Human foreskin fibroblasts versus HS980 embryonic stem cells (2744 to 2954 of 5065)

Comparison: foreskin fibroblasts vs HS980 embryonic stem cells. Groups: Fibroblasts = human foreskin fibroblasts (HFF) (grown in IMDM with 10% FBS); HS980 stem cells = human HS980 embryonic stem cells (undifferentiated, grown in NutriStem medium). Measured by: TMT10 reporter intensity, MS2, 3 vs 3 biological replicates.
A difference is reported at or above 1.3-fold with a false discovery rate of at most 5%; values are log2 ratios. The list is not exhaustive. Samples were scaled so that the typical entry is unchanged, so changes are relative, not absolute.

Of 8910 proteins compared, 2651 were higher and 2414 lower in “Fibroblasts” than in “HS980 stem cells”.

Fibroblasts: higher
gene	accession	protein name	log2 fold change	consistent replicates	q
GLI3	P10071	Transcriptional activator GLI3	+0.8	3/3	3e-05
COL4A1	P02462	Collagen alpha-1(IV) chain	+0.8	3/3	3e-05
PLEKHA4	Q9H4M7	Pleckstrin homology domain-containing family A member 4	+0.8	3/3	0.002
RTN4	Q9NQC3	Reticulon-4	+0.8	3/3	3e-08
TEAD1	P28347	Transcriptional enhancer factor TEF-1	+0.8	3/3	5e-07
TXNDC5	Q8NBS9	Thioredoxin domain-containing protein 5	+0.8	3/3	3e-08
KANK4	Q5T7N3	KN motif and ankyrin repeat domain-containing protein 4	+0.8	3/3	2e-07
SMOC1	Q9H4F8	SPARC-related modular calcium-binding protein 1	+0.8	3/3	4e-05
PPP1R14C	Q8TAE6	Protein phosphatase 1 regulatory subunit 14C	+0.8	3/3	0.03
NFYA	P23511	Nuclear transcription factor Y subunit alpha	+0.8	3/3	1e-05
EIF4E3	Q8N5X7	Eukaryotic translation initiation factor 4E type 3	+0.8	3/3	0.0007
SCARA3	Q6AZY7	Scavenger receptor class A member 3	+0.8	3/3	0.001
WDR13	Q9H1Z4	WD repeat-containing protein 13	+0.8	3/3	1e-06
ANKRD52	Q8NB46	Serine/threonine-protein phosphatase 6 regulatory ankyrin repeat subunit C	+0.8	3/3	3e-07
BTBD1	Q9H0C5	BTB/POZ domain-containing protein 1	+0.8	3/3	2e-05
NFIL3	Q16649	Nuclear factor interleukin-3-regulated protein	+0.8	3/3	9e-06
ALAD	P13716	Delta-aminolevulinic acid dehydratase	+0.8	3/3	4e-08
DUSP14	O95147	Dual specificity protein phosphatase 14	+0.8	3/3	0.0003
CAPN5	O15484	Calpain-5	+0.8	3/3	4e-08
SLC7A1	P30825	High affinity cationic amino acid transporter 1	+0.8	3/3	8e-08
NFKB2	Q00653	Nuclear factor NF-kappa-B p100 subunit	+0.8	3/3	1e-07
RABGGTA	Q92696	Geranylgeranyl transferase type-2 subunit alpha	+0.8	3/3	4e-08
SH3GL3	Q99963	Endophilin-A3	+0.8	3/3	2e-05
MOCOS	Q96EN8	Molybdenum cofactor sulfurase	+0.8	3/3	0.002
IDS	P22304	Iduronate 2-sulfatase	+0.8	3/3	4e-05
METTL9	Q9H1A3	Protein-L-histidine N-pros-methyltransferase	+0.8	3/3	4e-07
PRP4K	Q13523	Serine/threonine-protein kinase PRP4 homolog	+0.8	3/3	3e-08
HECW2	Q9P2P5	E3 ubiquitin-protein ligase HECW2	+0.8	3/3	6e-05
SLC25A16	P16260	Solute carrier family 25 member 16	+0.8	3/3	0.003
TBC1D23	Q9NUY8	TBC1 domain family member 23	+0.8	3/3	6e-08
C15orf38-AP3S2	A0A0A6YYH1	Arpin	+0.8	3/3	2e-07
PABPC5	Q96DU9	Polyadenylate-binding protein 5	+0.8	3/3	0.0004
RAB5B	P61020	Ras-related protein Rab-5B	+0.8	3/3	1e-06
CEP290	O15078	Centrosomal protein of 290 kDa	+0.8	3/3	0.0005
PRKAR2A	P13861	cAMP-dependent protein kinase type II-alpha regulatory subunit	+0.8	3/3	4e-08
CUL7	Q14999	Cullin-7	+0.8	3/3	3e-08
RER1	O15258	Protein RER1	+0.8	3/3	4e-08
FBLN1	P23142	Fibulin-1	+0.8	3/3	4e-08
SNX6	Q9UNH7	Sorting nexin-6	+0.8	3/3	2e-07
CACNA2D1	P54289	Voltage-dependent calcium channel subunit alpha-2/delta-1	+0.8	3/3	9e-08
DDRGK1	Q96HY6	DDRGK domain-containing protein 1	+0.8	3/3	7e-07
ATP8B2	P98198	Phospholipid-transporting ATPase ID	+0.8	3/3	4e-05
NDUFAF5	Q5TEU4	Arginine-hydroxylase NDUFAF5, mitochondrial	+0.8	3/3	0.0002
PLA2G15	Q8NCC3	Lysosomal phospholipase A and acyltransferase	+0.8	3/3	8e-08
LBH	Q53QV2	Protein LBH	+0.8	3/3	3e-05
ACTA2	P62736	Actin, aortic smooth muscle	+0.8	3/3	4e-08
DNPH1	O43598	5-hydroxymethyl-dUMP N-hydrolase	+0.8	3/3	2e-05
RPS6KB2	Q9UBS0	Ribosomal protein S6 kinase beta-2	+0.8	3/3	1e-07
PPP3CC	P48454	Serine/threonine-protein phosphatase 2B catalytic subunit gamma isoform	+0.8	3/3	5e-06
TECPR1	Q7Z6L1	Tectonin beta-propeller repeat-containing protein 1	+0.8	3/3	0.02
CD81	P60033	CD81 antigen	+0.8	3/3	7e-08
TMEM65	Q6PI78	Transmembrane protein 65	+0.8	3/3	2e-07
SLITRK4	Q8IW52	SLIT and NTRK-like protein 4	+0.8	3/3	4e-07
ARPC1A	E9PF58	Actin related protein 2/3 complex subunit 1A	+0.8	3/3	4e-08
COMMD1	Q8N668	COMM domain-containing protein 1	+0.8	3/3	2e-07
Mgu	P10746	Uroporphyrinogen-III synthase	+0.8	3/3	3e-07
LHPP	Q9H008	Phospholysine phosphohistidine inorganic pyrophosphate phosphatase	+0.8	3/3	2e-05
TMEM115	Q12893	Transmembrane protein 115	+0.8	3/3	3e-06
CRTC3	Q6UUV7	CREB-regulated transcription coactivator 3	+0.8	3/3	1e-05
KIF1C	O43896	Kinesin-like protein KIF1C	+0.8	3/3	4e-08
GMPPA	Q96IJ6	Mannose-1-phosphate guanylyltransferase regulatory subunit alpha	+0.8	3/3	4e-08
BOLA1	Q9Y3E2	BolA-like protein 1	+0.8	3/3	8e-07
NDFIP2	Q9NV92	NEDD4 family-interacting protein 2	+0.8	3/3	4e-06
STEAP1	Q9UHE8	STEAP1 protein	+0.8	3/3	8e-06
SNX17	Q15036	Sorting nexin-17	+0.8	3/3	5e-08
RAB3IL1	Q8TBN0	Guanine nucleotide exchange factor for Rab-3A	+0.8	3/3	9e-07
CNKSR1	Q969H4	Connector enhancer of kinase suppressor of ras 1	+0.8	3/3	2e-05
TMED5	Q9Y3A6	Transmembrane emp24 domain-containing protein 5	+0.8	3/3	2e-06
MCOLN1	Q9GZU1	Mucolipin-1	+0.8	3/3	0.0001
STAM	Q92783	Signal transducing adapter molecule 1	+0.8	3/3	5e-08
RABGEF1	Q9UJ41	Rab5 GDP/GTP exchange factor	+0.8	3/3	5e-08
MACIR	Q96GV9	Macrophage immunometabolism regulator	+0.8	3/3	8e-07
TPM1	Q6ZN40	Tropomyosin 1	+0.8	3/3	5e-08
LTBP1	Q14766	Latent-transforming growth factor beta-binding protein 1	+0.8	3/3	4e-07
NFKBIE	O00221	NF-kappa-B inhibitor epsilon	+0.8	3/3	0.002
SSR1	P43307	Translocon-associated protein subunit alpha	+0.8	3/3	7e-08
DSE	Q9UL01	Dermatan-sulfate epimerase	+0.8	3/3	4e-06
ABCA1	O95477	Phospholipid-transporting ATPase ABCA1	+0.8	3/3	0.0004
PYGL	P06737	Glycogen phosphorylase, liver form	+0.8	3/3	1e-07
EPB41L1	Q9H4G0	Band 4.1-like protein 1	+0.8	3/3	1e-07
NBAS	A2RRP1	NBAS subunit of NRZ tethering complex	+0.8	3/3	5e-08
SRPRB	Q9Y5M8	Signal recognition particle receptor subunit beta	+0.8	3/3	5e-08
AMOTL1	Q8IY63	Angiomotin-like protein 1	+0.8	3/3	1e-05
MAP3K2	Q9Y2U5	Mitogen-activated protein kinase kinase kinase 2	+0.8	3/3	5e-07
ACADS	P16219	Short-chain specific acyl-CoA dehydrogenase, mitochondrial	+0.8	3/3	1e-06
CAMKK2	Q96RR4	Calcium/calmodulin-dependent protein kinase kinase 2	+0.8	3/3	3e-07
BAG1	Q99933	BAG family molecular chaperone regulator 1	+0.8	3/3	3e-06
AFF1	P51825	AF4/FMR2 family member 1	+0.8	3/3	5e-07
ZC3HAV1L	Q96H79	Zinc finger CCCH-type antiviral protein 1-like	+0.8	3/3	2e-07
CTDSP1	Q9GZU7	Carboxy-terminal domain RNA polymerase II polypeptide A small phosphatase 1	+0.8	3/3	7e-05
SEC22A	Q96IW7	Vesicle-trafficking protein SEC22a	+0.8	3/3	0.0003
GNAI1	P63096	Guanine nucleotide-binding protein G(i) subunit alpha-1	+0.8	3/3	0.0004
RSPRY1	Q96DX4	RING finger and SPRY domain-containing protein 1	+0.8	3/3	9e-06
CNST	Q6PJW8	Consortin	+0.8	3/3	3e-06
VPS18	Q9P253	Vacuolar protein sorting-associated protein 18 homolog	+0.8	3/3	5e-08
HLA-A	P04439	HLA class I histocompatibility antigen, A alpha chain	+0.8	3/3	5e-08
TRAPPC9	Q96Q05	Trafficking protein particle complex subunit 9	+0.8	3/3	5e-05
DCTN1	Q14203	Dynactin subunit 1	+0.8	3/3	5e-08
SEC61A1	P61619	Protein transport protein Sec61 subunit alpha isoform 1	+0.8	3/3	5e-08
ZNF865	P0CJ78	Zinc finger protein 865	+0.8	3/3	2e-06
SOS1	Q07889	Son of sevenless homolog 1	+0.8	3/3	4e-07
TTL	Q8NG68	Tubulin--tyrosine ligase	+0.8	3/3	1e-05
GALNT2	Q10471	Polypeptide N-acetylgalactosaminyltransferase 2	+0.8	3/3	6e-08
JUND	P17535	Transcription factor JunD	+0.8	3/3	7e-07
WNT6	Q9Y6F9	Protein Wnt-6	+0.8	3/3	2e-05

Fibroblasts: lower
symbol	protein id	protein	log2 fold change	consistent replicates	q
ATAD2B	Q9ULI0	ATPase family AAA domain-containing protein 2B	-0.6	3/3	7e-07
RAC3	P60763	Ras-related C3 botulinum toxin substrate 3	-0.6	3/3	0.0007
NPM1	P06748	Nucleophosmin	-0.6	3/3	3e-07
PDHB	P11177	Pyruvate dehydrogenase E1 component subunit beta, mitochondrial	-0.6	3/3	5e-07
RNFT2	Q96EX2	E3 ubiquitin-protein ligase RNFT2	-0.6	3/3	0.0003
ARL5A	Q9Y689	ADP-ribosylation factor-like protein 5A	-0.6	3/3	0.0001
TIMM44	O43615	Mitochondrial import inner membrane translocase subunit TIM44	-0.6	3/3	2e-07
DCAF1	Q9Y4B6	DDB1- and CUL4-associated factor 1	-0.6	3/3	3e-07
MALSU1	Q96EH3	Mitochondrial assembly of ribosomal large subunit protein 1	-0.6	3/3	0.0007
SLC26A6	Q9BXS9	Solute carrier family 26 member 6	-0.6	3/3	9e-06
SRSF10	O75494	Serine/arginine-rich splicing factor 10	-0.6	3/3	5e-07
TKT	P29401	Transketolase	-0.6	3/3	5e-07
ZNF783	Q6ZMS7	Zinc finger protein 783	-0.6	3/3	0.0007
ATP1B3	P54709	Sodium/potassium-transporting ATPase subunit beta-3	-0.6	3/3	5e-05
XRN2	Q9H0D6	5'-3' exoribonuclease 2	-0.6	3/3	3e-07
NOP56	O00567	Nucleolar protein 56	-0.6	3/3	3e-07
FAR1	Q8WVX9	Fatty acyl-CoA reductase 1	-0.6	3/3	2e-07
IMP3	Q9NV31	U3 small nucleolar ribonucleoprotein protein IMP3	-0.6	3/3	3e-07
IFT27	Q9BW83	Intraflagellar transport protein 27 homolog	-0.6	3/3	3e-07
TRUB2	O95900	Pseudouridylate synthase TRUB2, mitochondrial	-0.6	3/3	1e-05
COCH	O43405	Cochlin	-0.6	3/3	0.001
PAN3	Q58A45	PAN2-PAN3 deadenylation complex subunit PAN3	-0.6	3/3	2e-06
CTNNAL1	Q9UBT7	Alpha-catulin	-0.6	3/3	8e-06
FGD4	Q96M96	FYVE, RhoGEF and PH domain-containing protein 4	-0.6	3/3	8e-07
ZNRF1	Q8ND25	E3 ubiquitin-protein ligase ZNRF1	-0.6	3/3	0.001
POLA2	Q14181	DNA polymerase alpha subunit B	-0.6	3/3	3e-07
NUP35	Q8NFH5	Nucleoporin NUP35	-0.6	3/3	3e-07
USP9X	Q93008	Ubiquitin carboxyl-terminal hydrolase 9X	-0.6	3/3	3e-07
ANXA3	P12429	Annexin A3	-0.6	3/3	7e-05
CHAC2	Q8WUX2	Glutathione-specific gamma-glutamylcyclotransferase 2	-0.6	3/3	4e-06
LRIF1	Q5T3J3	Ligand-dependent nuclear receptor-interacting factor 1	-0.6	3/3	5e-07
SLIRP	Q9GZT3	SRA stem-loop-interacting RNA-binding protein, mitochondrial	-0.6	3/3	4e-07
GLA	P06280	Alpha-galactosidase A	-0.6	3/3	2e-06
SYN2	Q92777	Synapsin-2	-0.6	3/3	0.004
CLNS1A	P54105	Methylosome subunit pICln	-0.6	3/3	1e-05
SNRNP70	P08621	U1 small nuclear ribonucleoprotein 70 kDa	-0.6	3/3	3e-07
SRRT	Q9BXP5	Serrate RNA effector molecule homolog	-0.6	3/3	8e-07
DAZAP1	Q96EP5	DAZ-associated protein 1	-0.6	3/3	3e-07
UBA2	Q9UBT2	SUMO-activating enzyme subunit 2	-0.6	3/3	3e-07
DNMT1	P26358	DNA (cytosine-5)-methyltransferase 1	-0.6	3/3	3e-07
C5orf22	Q49AR2	UPF0489 protein C5orf22	-0.6	3/3	2e-05
NUF2	Q9BZD4	Kinetochore protein Nuf2	-0.6	3/3	3e-07
MTHFD1	P11586	C-1-tetrahydrofolate synthase, cytoplasmic	-0.6	3/3	4e-07
NECTIN1	Q15223	Nectin-1	-0.6	3/3	1e-05
RPF1	Q9H9Y2	Ribosome production factor 1	-0.6	3/3	3e-07
CDH3	P22223	Cadherin-3	-0.6	3/3	8e-07
SDE2	Q6IQ49	Splicing regulator SDE2	-0.6	3/3	3e-07
MRTO4	Q9UKD2	mRNA turnover protein 4 homolog	-0.6	3/3	3e-07
PBRM1	Q86U86	Protein polybromo-1	-0.6	3/3	3e-07
PHACTR4	Q8IZ21	Phosphatase and actin regulator 4	-0.6	3/3	4e-06
PROM1	O43490	Prominin-1	-0.6	3/3	1e-05
FZD8	Q9H461	Frizzled-8	-0.6	3/3	3e-05
PCNP	Q8WW12	PEST proteolytic signal-containing nuclear protein	-0.6	3/3	9e-06
ESF1	Q9H501	ESF1 homolog	-0.6	3/3	8e-07
MRPS23	Q9Y3D9	Small ribosomal subunit protein mS23	-0.6	3/3	4e-07
TARBP2	Q15633	RISC-loading complex subunit TARBP2	-0.6	3/3	7e-07
RAB38	P57729	Ras-related protein Rab-38	-0.6	3/3	0.0008
GOLPH3L	Q9H4A5	Golgi phosphoprotein 3-like	-0.6	3/3	3e-07
SLC7A8	Q9UHI5	Large neutral amino acids transporter small subunit 2	-0.6	3/3	6e-06
GTF3C3	Q9Y5Q9	General transcription factor 3C polypeptide 3	-0.6	3/3	4e-07
SF3A2	Q15428	Splicing factor 3A subunit 2	-0.6	3/3	6e-07
CHST4	Q8NCG5	Carbohydrate sulfotransferase 4	-0.6	3/3	0.002
ORC5	O43913	Origin recognition complex subunit 5	-0.6	3/3	7e-07
GLUL	P15104	Glutamine synthetase	-0.6	3/3	5e-07
MYH10	P35580	Myosin-10	-0.6	3/3	8e-07
ID4	P47928	DNA-binding protein inhibitor ID-4	-0.6	3/3	0.001
ESCO1	Q5FWF5	N-acetyltransferase ESCO1	-0.6	3/3	0.0004
SF3A3	Q12874	Splicing factor 3A subunit 3	-0.6	3/3	3e-07
LAGE3	Q14657	EKC/KEOPS complex subunit LAGE3	-0.6	3/3	2e-05
TOP3A	Q13472	DNA topoisomerase 3-alpha	-0.6	3/3	3e-05
AMMECR1L	Q6DCA0	AMMECR1-like protein	-0.6	3/3	0.0009
CES1	P23141	Liver carboxylesterase 1	-0.6	3/3	0.0002
SLC25A4	P12235	ADP/ATP translocase 1	-0.6	3/3	4e-06
TMT1A	Q9H8H3	Thiol S-methyltransferase TMT1A	-0.6	3/3	6e-06
PDS5B	Q9NTI5	Sister chromatid cohesion protein PDS5 homolog B	-0.6	3/3	3e-07
HMGN3	Q15651	High mobility group nucleosome-binding domain-containing protein 3	-0.6	3/3	0.004
TMEFF1	Q8IYR6	Tomoregulin-1	-0.6	3/3	7e-06
PGAM5	Q96HS1	Serine/threonine-protein phosphatase PGAM5, mitochondrial	-0.6	3/3	3e-07
GTF2E2	P29084	Transcription initiation factor IIE subunit beta	-0.6	3/3	3e-07
NCALD	P61601	Neurocalcin-delta	-0.6	3/3	0.0007
PLCB2	Q00722	1-phosphatidylinositol 4,5-bisphosphate phosphodiesterase beta-2	-0.6	3/3	0.001
PTGES3	Q15185	Prostaglandin E synthase 3	-0.6	3/3	4e-07
CTU1	Q7Z7A3	Cytoplasmic tRNA 2-thiolation protein 1	-0.6	3/3	3e-05
PRORP	O15091	Mitochondrial ribonuclease P catalytic subunit	-0.6	3/3	6e-07
WDR33	Q9C0J8	pre-mRNA 3' end processing protein WDR33	-0.6	3/3	5e-07
RCN2	Q14257	Reticulocalbin-2	-0.6	3/3	7e-07
PTBP1	A0A0U1RRM4	Polypyrimidine tract-binding protein 1	-0.6	3/3	6e-06
RPAP3	Q9H6T3	RNA polymerase II-associated protein 3	-0.6	3/3	3e-07
WDR76	Q9H967	WD repeat-containing protein 76	-0.6	3/3	7e-06
GABPB1	Q06547	GA-binding protein subunit beta-1	-0.6	3/3	5e-05
FAM118B	Q9BPY3	Protein FAM118B	-0.6	3/3	4e-07
PCGF6	Q9BYE7	Polycomb group RING finger protein 6	-0.6	3/3	2e-05
ERG28	Q9UKR5	Ergosterol biosynthetic protein 28 homolog	-0.6	3/3	3e-05
WRN	Q14191	Bifunctional 3'-5' exonuclease/ATP-dependent helicase WRN	-0.6	3/3	5e-07
KIF2A	O00139	Kinesin-like protein KIF2A	-0.6	3/3	4e-07
TBC1D22B	Q9NU19	TBC1 domain family member 22B	-0.6	3/3	3e-05
POLR2E	P19388	DNA-directed RNA polymerases I, II, and III subunit RPABC1	-0.6	3/3	1e-06
NOP16	Q9Y3C1	Nucleolar protein 16	-0.6	3/3	2e-05
RBM14	Q96PK6	RNA-binding protein 14	-0.6	3/3	4e-07
SUDS3	Q9H7L9	Sin3 histone deacetylase corepressor complex component SDS3	-0.6	3/3	4e-07
CCDC12	Q8WUD4	Coiled-coil domain-containing protein 12	-0.6	3/3	7e-07
ZNF264	O43296	Zinc finger protein 264	-0.6	3/3	0.0009
ZKSCAN4	Q969J2	Zinc finger protein with KRAB and SCAN domains 4	-0.6	3/3	0.003
SOX3	P41225	Transcription factor SOX-3	-0.6	3/3	0.0001
KHDRBS1	Q07666	KH domain-containing, RNA-binding, signal transduction-associated protein 1	-0.6	3/3	4e-07
URB2	Q14146	Unhealthy ribosome biogenesis protein 2 homolog	-0.6	3/3	4e-07